Homo sapiens ZFP14 Zinc finger protein 14 homolog

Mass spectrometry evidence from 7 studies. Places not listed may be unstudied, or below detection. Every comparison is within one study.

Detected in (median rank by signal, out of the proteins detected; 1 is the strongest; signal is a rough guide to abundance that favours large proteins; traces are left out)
* KM12 cells [rank 4300 of 6700 (1 study)]
* induced pluripotent stem cells [rank 4800 of 8000 (1 study)]
* Flp-In T-REx 293 cells [rank 5100 of 8300 (1 study)]

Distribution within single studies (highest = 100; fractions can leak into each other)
* COG-LL-394h cells 100, MHH-CALL-4 cells 91, MOLT-3 cells 87, Kasumi-9 cells 85, down to COG-LL-356h cells 28

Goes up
* nsp15 H235A EndoU mutant vs wild-type SARS-CoV-2 (72 h) [human stem cell-derived lung alveolar type II epithelial cells]: 7.7x (n=3)
* nsp15 K290A EndoU mutant vs wild-type SARS-CoV-2 (72 h) [human stem cell-derived lung alveolar type II epithelial cells]: 6.1x (n=3)

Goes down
* Torin plus CK2 inhibitor vs Torin alone [cultured human cells (FamB set)]: 2.8x (n=4)
* Torin plus ATR inhibitor vs Torin alone [cultured human cells (FamB set)]: 1.8x (n=4)
* 100 nM CG-428 (2 h) vs DMSO [human KM-12 colorectal cancer cells]: 1.9x (n=3)

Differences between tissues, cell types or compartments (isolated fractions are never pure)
* nucleus vs cytosol [human neural stem cells]: 1.8x lower (n=4)